Akkermansia muciniphila Amuc_0514, Peptidoglycan glycosyltransferase [B2UNY2]

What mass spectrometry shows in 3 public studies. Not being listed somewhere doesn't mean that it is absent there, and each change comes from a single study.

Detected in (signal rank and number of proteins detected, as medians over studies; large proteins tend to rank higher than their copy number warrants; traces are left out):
- cultured cells  no. 500 of 1100 (2 studies, 280 to 710)

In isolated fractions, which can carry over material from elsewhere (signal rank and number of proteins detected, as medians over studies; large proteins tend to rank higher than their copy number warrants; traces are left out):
- cultured cells, extracellular vesicles  no. 250 of 1200 (1 study)

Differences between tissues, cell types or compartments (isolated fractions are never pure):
- secreted fractions of Akkermansia muciniphila culture medium; extracellular vesicles vs EV-free supernatant: 3.8x higher (n=3)